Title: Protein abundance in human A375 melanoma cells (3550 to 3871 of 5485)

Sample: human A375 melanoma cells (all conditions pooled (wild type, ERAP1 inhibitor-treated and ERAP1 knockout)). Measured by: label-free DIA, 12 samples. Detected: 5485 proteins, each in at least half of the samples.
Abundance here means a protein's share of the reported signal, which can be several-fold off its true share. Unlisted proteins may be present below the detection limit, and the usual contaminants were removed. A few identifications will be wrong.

3550. Prefoldin subunit 5 (PFDN5) [Q99471]: 19 ppm
3551. Four and a half LIM domains protein 1 (FHL1) [Q13642]: 19 ppm
3552. MICOS complex subunit MIC25 (CHCHD6) [Q9BRQ6]: 19 ppm
3553. Branched-chain-amino-acid aminotransferase, cytosolic (BCAT1) [P54687]: 19 ppm
3554. Guanine nucleotide exchange factor MSS4 (RABIF) [P47224]: 19 ppm
3555. Growth arrest-specific protein 7 (GAS7) [O60861]: 19 ppm
3556. Kynurenine--oxoglutarate transaminase 3 (KYAT3) [Q6YP21]: 19 ppm
3557. WW domain-binding protein 4 (WBP4) [O75554]: 19 ppm
3558. Serine/threonine-protein phosphatase 2A 56 kDa regulatory subunit alpha isoform (PPP2R5A) [Q15172]: 19 ppm
3559. Antigen peptide transporter 2 (TAP2) [Q03519]: 19 ppm
3560. Tetraspanin-14 (TSPAN14) [Q8NG11]: 19 ppm
3561. Rho guanine nucleotide exchange factor 12 (ARHGEF12) [Q9NZN5]: 18 ppm
3562. Thymidylate synthase (TYMS) [P04818]: 18 ppm
3563. Pentatricopeptide repeat-containing protein 2, mitochondrial (PTCD2) [Q8WV60]: 18 ppm
3564. Prostaglandin E synthase (PTGES) [O14684]: 18 ppm
3565. Ras-like protein family member 10B (RASL10B) [Q96S79]: 18 ppm
3566. Ribonuclease P protein subunit p14 (RPP14) [O95059]: 18 ppm
3567. Thiopurine S-methyltransferase (TPMT) [P51580]: 18 ppm
3568. Adhesion G protein-coupled receptor E5 (ADGRE5) [P48960]: 18 ppm
3569. Utrophin (UTRN) [P46939]: 18 ppm
3570. SURP and G-patch domain-containing protein 2 (SUGP2) [Q8IX01]: 18 ppm
3571. EH domain-containing protein 3 (EHD3) [Q9NZN3]: 18 ppm
3572. General transcription and DNA repair factor IIH helicase subunit XPD (ERCC2) [P18074]: 18 ppm
3573. DNA polymerase delta subunit 3 (POLD3) [Q15054]: 18 ppm
3574. Nucleolar protein 3 (NOL3) [O60936]: 18 ppm
3575. Peptidyl-prolyl cis-trans isomerase FKBP5 (FKBP5) [Q13451]: 18 ppm
3576. Small ribosomal subunit protein uS15m (MRPS15) [P82914]: 18 ppm
3577. E3 ubiquitin-protein ligase RBBP6 (RBBP6) [Q7Z6E9]: 18 ppm
3578. E3 ubiquitin-protein ligase RNF114 (RNF114) [Q9Y508]: 18 ppm
3579. Tetratricopeptide repeat protein 19, mitochondrial (TTC19) [Q6DKK2]: 18 ppm
3580. Switch-associated protein 70 (SWAP70) [Q9UH65]: 18 ppm
3581. PHD finger protein 3 (PHF3) [Q92576]: 18 ppm
3582. Ubiquinone biosynthesis monooxygenase COQ6, mitochondrial (COQ6) [Q9Y2Z9]: 18 ppm
3583. Transient receptor potential cation channel subfamily V member 2 (TRPV2) [Q9Y5S1]: 18 ppm
3584. Transcription elongation factor A protein-like 3 (TCEAL3) [Q969E4]: 18 ppm
3585. Rhomboid domain-containing protein 2 (RHBDD2) [Q6NTF9]: 18 ppm
3586. Zinc finger matrin-type protein 2 (ZMAT2) [Q96NC0]: 18 ppm
3587. Uncharacterized protein CXorf38 (CXorf38) [Q8TB03]: 18 ppm
3588. CCAAT/enhancer-binding protein beta (CEBPB) [P17676]: 18 ppm
3589. Rho GTPase-activating protein 12 (ARHGAP12) [Q8IWW6]: 18 ppm
3590. Contactin-associated protein 1 (CNTNAP1) [P78357]: 18 ppm
3591. 3-keto-steroid reductase/17-beta-hydroxysteroid dehydrogenase 7 (HSD17B7) [P56937]: 18 ppm
3592. PH-interacting protein (PHIP) [Q8WWQ0]: 18 ppm
3593. E3 UFM1-protein ligase 1 (UFL1) [O94874]: 18 ppm
3594. tRNA (cytidine(32)/guanosine(34)-2'-O)-methyltransferase (FTSJ1) [Q9UET6]: 18 ppm
3595. DNA dC->dU-editing enzyme APOBEC-3C (APOBEC3C) [Q9NRW3]: 18 ppm
3596. Transcriptional regulator ATRX (ATRX) [P46100]: 18 ppm
3597. Dual specificity mitogen-activated protein kinase kinase 4 (MAP2K4) [P45985]: 18 ppm
3598. Cysteine-rich PDZ-binding protein (CRIPT) [Q9P021]: 18 ppm
3599. WD repeat-containing protein 48 (WDR48) [Q8TAF3]: 18 ppm
3600. NmrA-like family domain-containing protein 1 (NMRAL1) [Q9HBL8]: 18 ppm
3601. Integrator complex subunit 11 (INTS11) [Q5TA45]: 18 ppm
3602. SH2/SH3 adapter protein NCK1 (NCK1) [P16333]: 18 ppm
3603. General transcription factor 3C polypeptide 2 (GTF3C2) [Q8WUA4]: 18 ppm
3604. Lysyl oxidase homolog 3 (LOXL3) [P58215]: 18 ppm
3605. Pre-mRNA-splicing factor SPF27 (BCAS2) [O75934]: 18 ppm
3606. 1-phosphatidylinositol 4,5-bisphosphate phosphodiesterase beta-3 (PLCB3) [Q01970]: 18 ppm
3607. Zinc finger HIT domain-containing protein 2 (ZNHIT2) [Q9UHR6]: 18 ppm
3608. RPA-interacting protein (RPAIN) [Q86UA6]: 18 ppm
3609. Dolichyl pyrophosphate Glc1Man9GlcNAc2 alpha-1,3-glucosyltransferase (ALG8) [Q9BVK2]: 18 ppm
3610. Thioredoxin, mitochondrial (TXN2) [Q99757]: 18 ppm
3611. Asparaginyl-tRNA synthetase (NARS2) [Q96I59]: 18 ppm
3612. Alpha-1,3/1,6-mannosyltransferase ALG2 (ALG2) [Q9H553]: 18 ppm
3613. Mortality factor 4-like protein 1 (MORF4L1) [Q9UBU8]: 18 ppm
3614. Immunoglobulin superfamily member 8 (IGSF8) [Q969P0]: 18 ppm
3615. GA-binding protein alpha chain (GABPA) [Q06546]: 18 ppm
3616. Zinc finger protein 24 (ZNF24) [P17028]: 18 ppm
3617. Serine/threonine-protein kinase MRCK beta (CDC42BPB) [Q9Y5S2]: 18 ppm
3618. Cystine/glutamate transporter (SLC7A11) [Q9UPY5]: 18 ppm
3619. E3 ubiquitin-protein ligase UHRF1 (UHRF1) [Q96T88]: 18 ppm
3620. Transmembrane emp24 domain-containing protein 5 (TMED5) [Q9Y3A6]: 18 ppm
3621. Septin-10 (SEPTIN10) [Q9P0V9]: 18 ppm
3622. Syntaxin-5 (STX5) [Q13190]: 18 ppm
3623. Metaxin-3 (MTX3) [Q5HYI7]: 18 ppm
3624. Large ribosomal subunit protein bL33m (MRPL33) [O75394]: 18 ppm
3625. Lysophosphatidylserine lipase ABHD12 (ABHD12) [Q8N2K0]: 18 ppm
3626. Geranylgeranyl pyrophosphate synthase (GGPS1) [O95749]: 18 ppm
3627. CDK5 regulatory subunit-associated protein 3 (CDK5RAP3) [Q96JB5]: 17 ppm
3628. CAP-Gly domain-containing linker protein 1 (CLIP1) [P30622]: 17 ppm
3629. Nuclear factor 1 X-type (NFIX) [Q14938]: 17 ppm
3630. Myosin-14 (MYH14) [Q7Z406]: 17 ppm
3631. Golgi pH regulator A (GPR89A/GPR89B) [B7ZAQ6]: 17 ppm
3632. Dihydropyrimidinase-related protein 5 (DPYSL5) [Q9BPU6]: 17 ppm
3633. Transmembrane protein 201 (TMEM201) [Q5SNT2]: 17 ppm
3634. Serine/threonine-protein phosphatase 2A 65 kDa regulatory subunit A beta isoform (PPP2R1B) [P30154]: 17 ppm
3635. Inositol-tetrakisphosphate 1-kinase (ITPK1) [Q13572]: 17 ppm
3636. RNA-binding protein 33 (RBM33) [Q96EV2]: 17 ppm
3637. Anaphase-promoting complex subunit 1 (ANAPC1) [Q9H1A4]: 17 ppm
3638. Ras-related protein Rab-9A (RAB9A) [P51151]: 17 ppm
3639. E3 ubiquitin-protein ligase UBR2 (UBR2) [Q8IWV8]: 17 ppm
3640. Synaptosomal-associated protein 29 (SNAP29) [O95721]: 17 ppm
3641. Chitobiosyldiphosphodolichol beta-mannosyltransferase (ALG1) [Q9BT22]: 17 ppm
3642. Pre-mRNA-splicing factor SLU7 (SLU7) [O95391]: 17 ppm
3643. Zinc finger protein 385A (ZNF385A) [Q96PM9]: 17 ppm
3644. Epsin-1 (EPN1) [Q9Y6I3]: 17 ppm
3645. Zinc finger and BTB domain-containing protein 38 (ZBTB38) [Q8NAP3]: 17 ppm
3646. Transcription and mRNA export factor ENY2 (ENY2) [Q9NPA8]: 17 ppm
3647. Trafficking protein particle complex subunit 6B (TRAPPC6B) [Q86SZ2]: 17 ppm
3648. E3 ubiquitin-protein ligase RNF213 (RNF213) [Q63HN8]: 17 ppm
3649. Tubulin-specific chaperone C (TBCC) [Q15814]: 17 ppm
3650. Lipase maturation factor 2 (LMF2) [Q9BU23]: 17 ppm
3651. Prolyl endopeptidase-like (PREPL) [Q4J6C6]: 17 ppm
3652. Regulator of microtubule dynamics protein 3 (RMDN3) [Q96TC7]: 17 ppm
3653. Inositol polyphosphate 4-phosphatase type II (INPP4B) [O15327]: 17 ppm
3654. Protein sprouty homolog 2 (SPRY2) [O43597]: 17 ppm
3655. Transmembrane protein 41B (TMEM41B) [Q5BJD5]: 17 ppm
3656. Chromosome transmission fidelity protein 18 homolog (CHTF18) [Q8WVB6]: 17 ppm
3657. Guanine nucleotide-binding protein subunit alpha-13 (GNA13) [Q14344]: 17 ppm
3658. FAD synthase (FLAD1) [Q8NFF5]: 17 ppm
3659. Discoidin domain-containing receptor 2 (DDR2) [Q16832]: 17 ppm
3660. Fos-related antigen 1 (FOSL1) [P15407]: 17 ppm
3661. PRKC apoptosis WT1 regulator protein (PAWR) [Q96IZ0]: 17 ppm
3662. Diphosphoinositol polyphosphate phosphohydrolase NUDT4B (NUDT4B) [A0A024RBG1]: 17 ppm
3663. Nucleolar protein 8 (NOL8) [Q76FK4]: 17 ppm
3664. Pleckstrin homology domain-containing family A member 5 (PLEKHA5) [Q9HAU0]: 17 ppm
3665. Caspase-8 (CASP8) [Q14790]: 17 ppm
3666. Testis-expressed protein 264 (TEX264) [Q9Y6I9]: 17 ppm
3667. Ras-related protein Rab-22A (RAB22A) [Q9UL26]: 17 ppm
3668. ATP-binding cassette sub-family B member 10, mitochondrial (ABCB10) [Q9NRK6]: 17 ppm
3669. Pleckstrin homology-like domain family B member 1 (PHLDB1) [Q86UU1]: 17 ppm
3670. THO complex subunit 7 (THOC7) [Q6I9Y2]: 17 ppm
3671. Mitochondrial fission regulator 1-like (MTFR1L) [Q9H019]: 17 ppm
3672. DNA-binding protein REPIN1 (REPIN1) [Q9BWE0]: 17 ppm
3673. Armadillo repeat-containing protein 10 (ARMC10) [Q8N2F6]: 17 ppm
3674. Protein spinster homolog 1 (SPNS1) [Q9H2V7]: 17 ppm
3675. Gamma-tubulin complex component 6 (TUBGCP6) [Q96RT7]: 17 ppm
3676. Motile sperm domain-containing protein 2 (MOSPD2) [Q8NHP6]: 17 ppm
3677. DCC-interacting protein 13-beta (APPL2) [Q8NEU8]: 17 ppm
3678. Coiled-coil domain-containing protein 22 (CCDC22) [O60826]: 17 ppm
3679. Histone-lysine N-methyltransferase SETD7 (SETD7) [Q8WTS6]: 17 ppm
3680. Dual E2 ubiquitin-conjugating enzyme/E3 ubiquitin-protein ligase BIRC6 (BIRC6) [Q9NR09]: 17 ppm
3681. Dolichyl pyrophosphate Man9GlcNAc2 alpha-1,3-glucosyltransferase (ALG6) [Q9Y672]: 17 ppm
3682. Protein CUSTOS (CUSTOS) [Q96C57]: 17 ppm
3683. Migration and invasion enhancer 1 (MIEN1) [Q9BRT3]: 17 ppm
3684. Sialidase-1 (NEU1) [Q99519]: 17 ppm
3685. Cytochrome c oxidase subunit 3 (MT-CO3) [P00414]: 17 ppm
3686. U8 snoRNA-decapping enzyme (NUDT16) [Q96DE0]: 17 ppm
3687. Integral membrane protein GPR180 (GPR180) [Q86V85]: 17 ppm
3688. Dedicator of cytokinesis protein 5 (DOCK5) [Q9H7D0]: 17 ppm
3689. Cdc42 effector protein 4 (CDC42EP4) [Q9H3Q1]: 17 ppm
3690. Alkylglycerol monooxygenase (AGMO) [Q6ZNB7]: 17 ppm
3691. Zinc finger CCCH domain-containing protein 13 (ZC3H13) [Q5T200]: 17 ppm
3692. CDGSH iron-sulfur domain-containing protein 3, mitochondrial (CISD3) [P0C7P0]: 17 ppm
3693. Calmin (CLMN) [Q96JQ2]: 17 ppm
3694. Protein virilizer homolog (VIRMA) [Q69YN4]: 17 ppm
3695. Syntenin-1 (SDCBP) [O00560]: 17 ppm
3696. A-kinase anchor protein 1, mitochondrial (AKAP1) [Q92667]: 17 ppm
3697. Flap endonuclease GEN homolog 1 (GEN1) [Q17RS7]: 17 ppm
3698. Mitogen-activated protein kinase 14 (MAPK14) [Q16539]: 17 ppm
3699. Derlin-2 (DERL2) [Q9GZP9]: 16 ppm
3700. Protein DPCD (DPCD) [Q9BVM2]: 16 ppm
3701. Renin receptor (ATP6AP2) [O75787]: 16 ppm
3702. COMM domain-containing protein 1 (COMMD1) [Q8N668]: 16 ppm
3703. Large ribosomal subunit protein uL14m (MRPL14) [Q6P1L8]: 16 ppm
3704. NFATC2-interacting protein (NFATC2IP) [Q8NCF5]: 16 ppm
3705. Unhealthy ribosome biogenesis protein 2 homolog (URB2) [Q14146]: 16 ppm
3706. Putative WAS protein family homolog 4 (WASH4P) [A8MWX3]: 16 ppm
3707. Uveal autoantigen with coiled-coil domains and ankyrin repeats (UACA) [Q9BZF9]: 16 ppm
3708. DNA methyltransferase 1-associated protein 1 (DMAP1) [Q9NPF5]: 16 ppm
3709. Integrator complex subunit 6 (INTS6) [Q9UL03]: 16 ppm
3710. Serine/threonine-protein kinase RIO1 (RIOK1) [Q9BRS2]: 16 ppm
3711. Plastin-1 (PLS1) [Q14651]: 16 ppm
3712. Ubiquinol-cytochrome c reductase complex assembly factor 1 (UQCC1) [Q9NVA1]: 16 ppm
3713. Snurportin-1 (SNUPN) [O95149]: 16 ppm
3714. 2-oxoadipate dehydrogenase complex component E1 (DHTKD1) [Q96HY7]: 16 ppm
3715. Ras-related protein Rab-4A (RAB4A) [P20338]: 16 ppm
3716. Receptor-interacting serine/threonine-protein kinase 1 (RIPK1) [Q13546]: 16 ppm
3717. Acyl-coenzyme A diphosphatase NUDT19 (NUDT19) [A8MXV4]: 16 ppm
3718. Bromodomain-containing protein 2 (BRD2) [P25440]: 16 ppm
3719. Guanine nucleotide-binding protein G(o) subunit alpha (GNAO1) [P09471]: 16 ppm
3720. ARF GTPase-activating protein GIT2 (GIT2) [Q14161]: 16 ppm
3721. NAD kinase 2, mitochondrial (NADK2) [Q4G0N4]: 16 ppm
3722. Poliovirus receptor (PVR) [P15151]: 16 ppm
3723. Myeloid differentiation primary response protein MyD88 (MYD88) [Q99836]: 16 ppm
3724. Ribonuclease P protein subunit p38 (RPP38) [P78345]: 16 ppm
3725. V-type proton ATPase 116 kDa subunit a 2 (ATP6V0A2) [Q9Y487]: 16 ppm
3726. Methionine synthase (MTR) [Q99707]: 16 ppm
3727. Mediator of RNA polymerase II transcription subunit 23 (MED23) [Q9ULK4]: 16 ppm
3728. Zinc finger CCHC domain-containing protein 17 (ZCCHC17) [Q9NP64]: 16 ppm
3729. Prostaglandin reductase 2 (PTGR2) [Q8N8N7]: 16 ppm
3730. Adrenodoxin, mitochondrial (FDX1) [P10109]: 16 ppm
3731. Protein AAR2 homolog (AAR2) [Q9Y312]: 16 ppm
3732. Anaphase-promoting complex subunit 5 (ANAPC5) [Q9UJX4]: 16 ppm
3733. Mediator of RNA polymerase II transcription subunit 19 (MED19) [A0JLT2]: 16 ppm
3734. Tuftelin-interacting protein 11 (TFIP11) [Q9UBB9]: 16 ppm
3735. Dehydrogenase/reductase SDR family member 4 (DHRS4) [Q9BTZ2]: 16 ppm
3736. E3 ubiquitin-protein ligase NEDD4 (NEDD4) [P46934]: 16 ppm
3737. Protein SCO2 homolog, mitochondrial (SCO2) [O43819]: 16 ppm
3738. Homeobox protein cut-like 1 (CUX1) [P39880]: 16 ppm
3739. Serine-protein kinase ATM (ATM) [Q13315]: 16 ppm
3740. Oxysterol-binding protein-related protein 11 (OSBPL11) [Q9BXB4]: 16 ppm
3741. Serine/threonine-protein kinase PAK 1 (PAK1) [Q13153]: 16 ppm
3742. Transmembrane protein 223 (TMEM223) [A0PJW6]: 16 ppm
3743. Charged multivesicular body protein 3 (CHMP3) [Q9Y3E7]: 16 ppm
3744. E3 ubiquitin-protein ligase HERC2 (HERC2) [O95714]: 16 ppm
3745. Adenomatous polyposis coli protein 2 (APC2) [O95996]: 16 ppm
3746. Selenocysteine-specific elongation factor (EEFSEC) [P57772]: 16 ppm
3747. Unconventional myosin-XIX (MYO19) [Q96H55]: 16 ppm
3748. CMP-N-acetylneuraminate-beta-galactosamide-alpha-2,3-sialyltransferase 4 (ST3GAL4) [Q11206]: 16 ppm
3749. Putative heat shock protein HSP 90-alpha A4 (HSP90AA4P) [Q58FG1]: 16 ppm
3750. Integrator complex assembly factor BRAT1 (BRAT1) [Q6PJG6]: 16 ppm
3751. DNA repair protein complementing XP-C cells (XPC) [Q01831]: 16 ppm
3752. Prostaglandin F2 receptor negative regulator (PTGFRN) [Q9P2B2]: 16 ppm
3753. Vesicle transport through interaction with t-SNAREs homolog 1A (VTI1A) [Q96AJ9]: 16 ppm
3754. Laminin subunit alpha-4 (LAMA4) [Q16363]: 16 ppm
3755. Phosphatidylinositol 5-phosphate 4-kinase type-2 beta (PIP4K2B) [P78356]: 16 ppm
3756. Choline transporter-like protein 2 (SLC44A2) [Q8IWA5]: 16 ppm
3757. Ras-related protein Rab-12 (RAB12) [Q6IQ22]: 16 ppm
3758. Mediator of RNA polymerase II transcription subunit 27 (MED27) [Q6P2C8]: 16 ppm
3759. F-box only protein 7 (FBXO7) [Q9Y3I1]: 16 ppm
3760. Protein PAT1 homolog 1 (PATL1) [Q86TB9]: 16 ppm
3761. Mediator of RNA polymerase II transcription subunit 25 (MED25) [Q71SY5]: 16 ppm
3762. Dynein axonemal heavy chain 1 (DNAH1) [Q9P2D7]: 16 ppm
3763. WW domain-containing adapter protein with coiled-coil (WAC) [Q9BTA9]: 16 ppm
3764. Dual specificity protein phosphatase 23 (DUSP23) [Q9BVJ7]: 16 ppm
3765. G/T mismatch-specific thymine DNA glycosylase (TDG) [Q13569]: 16 ppm
3766. G patch domain-containing protein 11 (GPATCH11) [Q8N954]: 16 ppm
3767. StAR-related lipid transfer protein 13 (STARD13) [Q9Y3M8]: 16 ppm
3768. Monofunctional C1-tetrahydrofolate synthase, mitochondrial (MTHFD1L) [Q6UB35]: 16 ppm
3769. N(G),N(G)-dimethylarginine dimethylaminohydrolase 1 (DDAH1) [O94760]: 16 ppm
3770. tRNA (34-2'-O)-methyltransferase regulator WDR6 (WDR6) [Q9NNW5]: 16 ppm
3771. SCY1-like protein 2 (SCYL2) [Q6P3W7]: 16 ppm
3772. Epithelial membrane protein 3 (EMP3) [P54852]: 16 ppm
3773. Protein THEM6 (THEM6) [Q8WUY1]: 16 ppm
3774. Gamma-soluble NSF attachment protein (NAPG) [Q99747]: 16 ppm
3775. WAS/WASL-interacting protein family member 1 (WIPF1) [O43516]: 16 ppm
3776. FAD-dependent oxidoreductase domain-containing protein 1 (FOXRED1) [Q96CU9]: 16 ppm
3777. Inactive hydroxysteroid dehydrogenase-like protein 1 (HSDL1) [Q3SXM5]: 16 ppm
3778. Sacsin (SACS) [Q9NZJ4]: 16 ppm
3779. Sodium-coupled neutral amino acid symporter 2 (SLC38A2) [Q96QD8]: 16 ppm
3780. ELMO domain-containing protein 2 (ELMOD2) [Q8IZ81]: 16 ppm
3781. Sedoheptulokinase (SHPK) [Q9UHJ6]: 16 ppm
3782. UDP-N-acetylglucosamine--dolichyl-phosphate N-acetylglucosaminephosphotransferase (DPAGT1) [Q9H3H5]: 16 ppm
3783. Histone H2B type 2-E (H2BC21/H2BC11) [Q16778]: 16 ppm
3784. Beta-centractin (ACTR1B) [P42025]: 16 ppm
3785. TBC1 domain family member 23 (TBC1D23) [Q9NUY8]: 15 ppm
3786. Uncharacterized protein KIAA1143 (KIAA1143) [Q96AT1]: 15 ppm
3787. Podocalyxin (PODXL) [O00592]: 15 ppm
3788. Guanosine-3',5'-bis(diphosphate) 3'-pyrophosphohydrolase MESH1 (HDDC3) [Q8N4P3]: 15 ppm
3789. Phosphatidylinositol-3,5-bisphosphate 3-phosphatase MTMR14 (MTMR14) [Q8NCE2]: 15 ppm
3790. Myotubularin-related protein 9 (MTMR9) [Q96QG7]: 15 ppm
3791. Nuclear cap-binding protein subunit 3 (NCBP3) [Q53F19]: 15 ppm
3792. Ras-related protein Rap-2b (RAP2B) [P61225]: 15 ppm
3793. Activating transcription factor 7-interacting protein 1 (ATF7IP) [Q6VMQ6]: 15 ppm
3794. DNA repair protein XRCC4 (XRCC4) [Q13426]: 15 ppm
3795. SWI/SNF-related matrix-associated actin-dependent regulator of chromatin subfamily A containing DEAD/H box 1 (SMARCAD1) [Q9H4L7]: 15 ppm
3796. BCAS3 microtubule associated cell migration factor (BCAS3) [Q9H6U6]: 15 ppm
3797. Exocyst complex component 5 (EXOC5) [O00471]: 15 ppm
3798. Zinc finger CCHC domain-containing protein 3 (ZCCHC3) [Q9NUD5]: 15 ppm
3799. Pre-mRNA-processing factor 17 (CDC40) [O60508]: 15 ppm
3800. Pumilio homolog 2 (PUM2) [Q8TB72]: 15 ppm
3801. Syntaxin-10 (STX10) [O60499]: 15 ppm
3802. Zinc finger protein 346 (ZNF346) [Q9UL40]: 15 ppm
3803. Type 2 phosphatidylinositol 4,5-bisphosphate 4-phosphatase (PIP4P2) [Q8N4L2]: 15 ppm
3804. Trafficking protein particle complex subunit 11 (TRAPPC11) [Q7Z392]: 15 ppm
3805. Ubiquitin carboxyl-terminal hydrolase 4 (USP4) [Q13107]: 15 ppm
3806. Acylphosphatase-1 (ACYP1) [P07311]: 15 ppm
3807. Ras GTPase-activating protein 1 (RASA1) [P20936]: 15 ppm
3808. Kinesin-like protein KIF11 (KIF11) [P52732]: 15 ppm
3809. Inositol hexakisphosphate and diphosphoinositol-pentakisphosphate kinase 2 (PPIP5K2) [O43314]: 15 ppm
3810. RING finger protein 214 (RNF214) [Q8ND24]: 15 ppm
3811. BolA-like protein 3 (BOLA3) [Q53S33]: 15 ppm
3812. Sorting nexin-17 (SNX17) [Q15036]: 15 ppm
3813. TBC1 domain family member 4 (TBC1D4) [O60343]: 15 ppm
3814. Vesicle-associated membrane protein 8 (VAMP8) [Q9BV40]: 15 ppm
3815. Protein arginine N-methyltransferase 6 (PRMT6) [Q96LA8]: 15 ppm
3816. Ribose-5-phosphate isomerase (RPIA) [P49247]: 15 ppm
3817. AT-rich interactive domain-containing protein 4B (ARID4B) [Q4LE39]: 15 ppm
3818. BCL2/adenovirus E1B 19 kDa protein-interacting protein 2 (BNIP2) [Q12982]: 15 ppm
3819. Myocyte-specific enhancer factor 2D (MEF2D) [Q14814]: 15 ppm
3820. Protein CIP2A (CIP2A) [Q8TCG1]: 15 ppm
3821. Splicing regulator SDE2 (SDE2) [Q6IQ49]: 15 ppm
3822. Mitochondrial import inner membrane translocase subunit Tim21 (TIMM21) [Q9BVV7]: 15 ppm
3823. Iron-sulfur cluster assembly factor IBA57, mitochondrial (IBA57) [Q5T440]: 15 ppm
3824. Serine protease hepsin (HPN) [P05981]: 15 ppm
3825. Phosducin-like protein 3 (PDCL3) [Q9H2J4]: 15 ppm
3826. MAP kinase-activating death domain protein (MADD) [Q8WXG6]: 15 ppm
3827. Vacuolar fusion protein CCZ1 homolog B (CCZ1B/CCZ1) [P86790]: 15 ppm
3828. Ribonuclease P protein subunit p40 (RPP40) [O75818]: 15 ppm
3829. Acyl-coenzyme A thioesterase 2, mitochondrial (ACOT2) [P49753]: 15 ppm
3830. Neutral cholesterol ester hydrolase 1 (NCEH1) [Q6PIU2]: 15 ppm
3831. Golgi integral membrane protein 4 (GOLIM4) [O00461]: 15 ppm
3832. Solute carrier family 67 member A1 (SLC67A1) [Q96BI1]: 15 ppm
3833. Protein strawberry notch homolog 1 (SBNO1) [A3KN83]: 15 ppm
3834. Ubiquitin carboxyl-terminal hydrolase 8 (USP8) [P40818]: 15 ppm
3835. Protein YIPF3 (YIPF3) [Q9GZM5]: 15 ppm
3836. Glypican-6 (GPC6) [Q9Y625]: 15 ppm
3837. MOB kinase activator 2 (MOB2) [Q70IA6]: 15 ppm
3838. Structural maintenance of chromosomes flexible hinge domain-containing protein 1 (SMCHD1) [A6NHR9]: 15 ppm
3839. Death-associated protein 1 (DAP) [P51397]: 15 ppm
3840. Calcium-transporting ATPase type 2C member 1 (ATP2C1) [P98194]: 15 ppm
3841. Nurim (NRM) [Q8IXM6]: 15 ppm
3842. Lethal(2) giant larvae protein homolog 1 (LLGL1) [Q15334]: 15 ppm
3843. ADP-ribosylation factor GTPase-activating protein 3 (ARFGAP3) [Q9NP61]: 15 ppm
3844. Actin-binding protein WASF2 (WASF2) [Q9Y6W5]: 15 ppm
3845. DENN domain-containing protein 4C (DENND4C) [Q5VZ89]: 15 ppm
3846. Dehydrogenase/reductase SDR family member 1 (DHRS1) [Q96LJ7]: 15 ppm
3847. Homeobox protein ESX1 (ESX1) [Q8N693]: 15 ppm
3848. Lysophospholipase D GDPD1 (GDPD1) [Q8N9F7]: 15 ppm
3849. Serum response factor-binding protein 1 (SRFBP1) [Q8NEF9]: 15 ppm
3850. BRCA1-associated protein (BRAP) [Q7Z569]: 15 ppm
3851. Uncharacterized protein KIAA2013 (KIAA2013) [Q8IYS2]: 15 ppm
3852. 2-oxoisovalerate dehydrogenase subunit beta, mitochondrial (BCKDHB) [P21953]: 15 ppm
3853. Nucleolar protein 9 (NOP9) [Q86U38]: 15 ppm
3854. Glycosaminoglycan xylosylkinase (FAM20B) [O75063]: 15 ppm
3855. Synaptopodin (SYNPO) [Q8N3V7]: 15 ppm
3856. ERBB receptor feedback inhibitor 1 (ERRFI1) [Q9UJM3]: 15 ppm
3857. Ribulose-phosphate 3-epimerase (RPE) [Q96AT9]: 15 ppm
3858. Excitatory amino acid transporter 3 (SLC1A1) [P43005]: 15 ppm
3859. YEATS domain-containing protein 4 (YEATS4) [O95619]: 15 ppm
3860. VPS35 endosomal protein-sorting factor-like (VPS35L) [Q7Z3J2]: 15 ppm
3861. Collagen alpha-1(VI) chain (COL6A1) [P12109]: 15 ppm
3862. Activating signal cointegrator 1 complex subunit 2 (ASCC2) [Q9H1I8]: 15 ppm
3863. Polycomb complex protein BMI-1 (BMI1) [P35226]: 15 ppm
3864. Phosphorylase b kinase gamma catalytic chain, liver/testis isoform (PHKG2) [P15735]: 15 ppm
3865. Aryl hydrocarbon receptor (AHR) [P35869]: 15 ppm
3866. Tripartite motif-containing protein 2 (TRIM2) [Q9C040]: 15 ppm
3867. Dehydrogenase/reductase SDR family member 7B (DHRS7B) [Q6IAN0]: 15 ppm
3868. Bis(5'-nucleosyl)-tetraphosphatase [asymmetrical] (NUDT2) [P50583]: 15 ppm
3869. Tax1-binding protein 3 (TAX1BP3) [O14907]: 15 ppm
3870. Cohesin subunit SA-1 (STAG1) [Q8WVM7]: 15 ppm
3871. PAN2-PAN3 deadenylation complex subunit PAN3 (PAN3) [Q58A45]: 15 ppm